== Ferritin-1, chloroplastic (FER1), Zea mays ==

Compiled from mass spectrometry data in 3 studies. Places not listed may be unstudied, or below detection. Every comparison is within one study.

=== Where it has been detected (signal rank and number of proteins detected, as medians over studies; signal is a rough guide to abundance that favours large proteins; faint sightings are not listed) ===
  callus | no. 660 of 1100 (1 study)
  root | no. 1400 of 2200 (1 study)

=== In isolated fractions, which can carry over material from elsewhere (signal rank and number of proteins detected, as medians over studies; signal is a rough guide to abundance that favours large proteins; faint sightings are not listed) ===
  leaf, depleted of abundant proteins | no. 430 of 2100 (1 study)

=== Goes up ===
  callus induced in culture from mature zygotic embryos of maize Tuxpeño VS-535 vs mature zygotic embryos of maize Tuxpeño VS-535 | callus induced from mature embryo (one month) vs mature embryo | quantified only in Callus from mature (n=3)
  RuBisCO-depleted leaf extracts of maize inbred B73 | drought (10 days) vs well-watered, in inbred B73 | 24-fold (n=3)